**Arabidopsis thaliana Glucan endo-1,3-beta-glucosidase 5 (At4g31140)**

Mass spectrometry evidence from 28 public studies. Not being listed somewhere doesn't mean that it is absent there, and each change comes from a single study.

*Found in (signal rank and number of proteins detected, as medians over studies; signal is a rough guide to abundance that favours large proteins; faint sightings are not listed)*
* root | #1300 of 5700 (6 studies, 900 to 3000)
* shoot | #1500 of 6000 (3 studies, 1400 to 2900)
* leaf | #1400 of 3100 (5 studies, 560 to 1700)
* leaf epidermis | #1800 of 3700 (1 study)
* seedling | #2400 of 5600 (6 studies, 2100 to 3600)
* seed | #2900 of 7800 (1 study)
* whole plant | #2300 of 4800 (4 studies, 1500 to 2800)
* rosette | #2600 of 4600 (2 studies, 2300 to 2900)
* leaf epidermis (Arabidopsis thaliana with Fusarium graminearum) | #2300 of 3600 (1 study)
* cell suspension culture | #3200 of 4800 (1 study)

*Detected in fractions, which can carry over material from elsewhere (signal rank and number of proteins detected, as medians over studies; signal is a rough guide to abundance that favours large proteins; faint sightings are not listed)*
* cultured cells, clathrin-coated vesicles | #79 of 3400 (1 study)
* leaf apoplast, apoplastic fluid | #280 of 1800 (1 study)
* leaf, apoplastic fluid | #270 of 1300 (1 study)
* leaf apoplast, apoplastic fluid (Arabidopsis thaliana with Albugo laibachii) | #360 of 2000 (1 study)
* leaf apoplast, apoplastic fluid (Arabidopsis thaliana with Albugo candida) | #440 of 2000 (1 study)
* root, plasma membrane | #820 of 4800 (1 study)

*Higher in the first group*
* whole seedlings of Arabidopsis thaliana Col-0 grown 3 days in the dark | 24 h white light vs 0 h (etiolated) | 1.7-fold (n=3)
* whole seedlings of Arabidopsis thaliana Col-0 grown 3 days in the dark | 72 h white light vs 0 h (etiolated) | 1.7-fold (n=3)
* whole seedlings of Arabidopsis thaliana Col-0 grown 3 days in the dark | 96 h white light vs 0 h (etiolated) | 1.5-fold (n=3)
* Arabidopsis thaliana Col-0 plants | carbon starvation vs control with carbon | 2.4-fold (n=4)
* Arabidopsis thaliana Col-0 plants | nitrogen starvation vs control with nitrogen | 2-fold (n=4)
* Arabidopsis thaliana plants | nitrogen starvation vs control with nitrogen, in atg5 knockout | 1.6-fold (n=4)
* Arabidopsis thaliana plants | carbon starvation vs control with carbon, in atg7 knockout | 1.8-fold (n=4); this study has 3 more such comparisons